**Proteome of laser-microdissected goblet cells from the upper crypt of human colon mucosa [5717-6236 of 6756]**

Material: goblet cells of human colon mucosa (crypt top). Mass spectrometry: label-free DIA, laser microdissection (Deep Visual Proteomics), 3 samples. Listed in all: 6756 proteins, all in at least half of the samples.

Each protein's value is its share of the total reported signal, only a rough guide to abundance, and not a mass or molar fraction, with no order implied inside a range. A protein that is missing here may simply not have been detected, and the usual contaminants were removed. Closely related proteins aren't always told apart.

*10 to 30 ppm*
ABCA13
ABT1
ACP6
ALG6
AMN
AMPD3
ANAPC2
ANAPC5
ARHGAP42
ARID1B
ASDURF
ASPG
ASPN
BAZ2A
BRMS1
BST2
C2orf49
C8A
CAMSAP1
CCZ1B/CCZ1
CDK2
CFD
CFL2
CGGBP1
CHKA
CHKB
CIP2A
CLCN7
CNOT11
COL12A1
COL5A3
COX11
CPE
CRADD
CRELD2
CRTC1
CTNNBIP1
DMAP1
DNAJC21
DNTTIP2
EFCAB14
EIF1B
ELL
ELMO2
ELOA
EMC10
ENPP6
EOGT
EP300
ETV6
EVI5L
EVL
FAM13A
FAM83F
FBXL15
FHIP1A
FLVCR1
FOXK2
GIMAP1
GLB1L2
GLT8D1
GNB1L
GRHL2
GSPT2
HBG1
HKDC1
HMG20A
HMG20B
HPF1
IFNGR1
IKBKB
IMP3
INA
INIP
INTS10
INTS9
IRF9
ISY1
ITGA4
ITGAM
ITGB2
IWS1
KANK1
KHDRBS3
KIF20A
KIFAP3
KRI1
L1CAM
LARP1B
LOXL4
LTN1
LUC7L
MAP7D2
MARCHF5
MBOAT2
MCRIP2
MED14
MED23
MIDEAS
MPO
MTA1
MTMR1
MUL1
MYO1F
NOL9
NOP10
NUP43
ORM2
P3H1
PDLIM4
PEX13
PHF23
PIR
PKLR
PLCE1
PLEKHG6
PMM1
POLG2
POLR3C
PRKAR1B
PRPF39
PRUNE2
PSMG3
PTDSS1
QRICH1
QSOX2
RALGAPA1
RAMAC
RAVER2
RBM6
RC3H1
RCL1
REEP3
RENBP
RNF14
ROGDI
RPL7L1
RPS19BP1
RRP15
RTKN
SARM1
SCRN3
SEH1L
SELENON
SGK2
SH2D3A
SIPA1L1
SKAP2
SLC33A1
SLC35F5
SLC46A3
SLC4A7
SLX9
SMAD5
SMPDL3B
SPHK2
SPOUT1
STK38L
SUPT20H
TAF5
TCN2
TEFM
THOC6
TMA16
TMEM230
TPCN1
TPSB2/TPSAB1
TRAF7
TRAPPC11
TRIP6
TRMT61A
TRMU
ULK3
URGCP
USP43
UTP15
UXS1
VRK2
WDR43
WDR74
ZBTB8OS
ZC3HC1
ZMIZ1

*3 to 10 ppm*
AASS
AATF
ABCA8
ABCD4
ABHD6
ACAD11
ACTR3B
ACTR6
ADPGK
AHDC1
AKAP10
ALAS1
ALOX15
ANKRD54
ANO1
ANO6
AP1S2
AP3M2
AP5S1
APTX
ARHGEF9
ARIH2
ARVCF
ATF2
ATG13
ATRN
B3GALT6
BAD
BICD2
BLOC1S4
BOLA1
BORCS8
BRF1
BTNL3
C1GALT1C1
C1orf226
C6orf120
C8G
CADM1
CAMK2N1
CAMLG
CARD10
CASP5
CBLL1
CCDC86
CD151
CD163
CD163L1
CD81
CDC26
CDCA8
CDH19
CDHR2
CDYL
CEP57
CEP76
CFI
CHD1
CHTF18
CIZ1
CKM
CLDND1
CLEC3B
CLN5
CNOT4
CNPY4
COIL
COL7A1
CPSF4
CRACR2B
CTU2
CYB5R2
CYB5R4
DCAF11
DCAF13
DCAF8
DCP1B
DDA1
DDHD2
DENND6A
DHPS
DHX35
DMXL2
DNAJB4
DNMBP
DUOX1
DYRK1A
EDEM2
EEPD1
ENO3
ERCC5
ERF
ESF1
ESRRA
ETNK1
EXOSC1
F3
FA2H
FAM118B
FAM168A
FAM3A
FAM8A1
FBXO3
FGFBP1
FKBPL
FLCN
FMNL2
FSD1L
FSIP2
FUT4
FYB1
GALNT10
GDAP1
GET1
GFER
GGPS1
GGT5
GLYCTK
GNPDA2
GON7
GPATCH8
GTF3C4
GTPBP3
HABP4
HAUS6
HDAC3
HDAC4
HEPACAM2
HMGN2
HMGN3
HOMEZ
IFITM3
IFRD2
IGHMBP2
IGHV2-26
IGKV1-27
IGLV9-49
IKBKE
INTS13
INTS15
IPO8
IRF2BP1
IRF4
ISCA1
ITM2B
JAGN1
JMJD6
KCTD9
KIF3A
KLF4
KRTCAP2
LDLRAP1
LENG1
LILRB5
LRRC75A
LURAP1L
LYSMD2
MAEA
MAK16
MAP2K7
MAP3K5
MAP4K3
MAPKAPK3
MAST3
MAX
MBOAT1
MCM3AP
MED13L
MED18
MED20
METTL16
MEX3D
MIB1
MIER1
MKRN1
MMP24OS
MOB3C
MPHOSPH8
MPZL2
MRC1
MRPL35
MRPL52
MTA3
MTMR2
MTMR3
MTO1
MTR
MYO5A
MYRIP
NAA30
NAA38
NCF1B/NCF1
NCOA2
NEK3
NFATC2
NFRKB
NHEJ1
NIBAN1
NME7
NOL12
NOS1AP
NR2C2
NRP1
NSMCE2
NSMCE4A
NUDT1
NUDT18
NUF2
OGFOD3
ORC3
ORC5
OSBPL10
OSGEPL1
PABPC3
PAK6
PALM
PCOLCE
PELO
PEX26
PGS1
PHC2
PHF2
PIK3CB
PIK3CG
PIK3R2
PLCB2
PLEKHA2
PLK2
POLR1F
POLR2J
POU2F1
PPAN
PPP1R12B
PRB4
PRDM10
PTCD1
PTPN2
PYROXD1
PYROXD2
R3HCC1L
RACGAP1
RAD1
RAD18
RAI1
RAI14
RASSF5
RBM15B
RBMX2
RBSN
RDH10
RFC1
RFX1
RHOF
RNASEL
RNF126
RNF149
RPF2
RPP25L
RPP38
RPS6KA5
RTF2
RUFY3
SAAL1
SAP130
SCAF1
SCD
SDE2
SDHC
SEMA3B
SENP3
SEPTIN1
SERINC1
SERPINA4
SERPINA5
SERPINF1
SHROOM2
SLBP
SLC20A2
SLC25A17
SLC25A35
SLC35A1
SLC39A14
SLC4A1AP
SLC50A1
SMC6
SMG5
SMYD5
SNX14
SSU72
STARD7
SUGP2
TAB2
TAF2
TBC1D1
TBC1D13
TBC1D14
TFEB
TMC5
TMEM106B
TMEM126B
TMEM128
TMEM14C
TMEM181
TMEM223
TNRC6B
TNS4
TOP3B
TPRKB
TRABD2A
TRAF5
TRIM65
TRMT1L
TRMT61B
TRUB2
TSEN34
TUBB2B
TXNL4A
UBE2T
UMAD1
UNC93B1
UPRT
USP11
USP16
VAT1L
VDR
VMAC
VRK3
VSIG10L
WDR24
WIZ
WLS
YRDC
YTHDF1
ZC3H7A
ZFP91
ZG16B
ZMYM3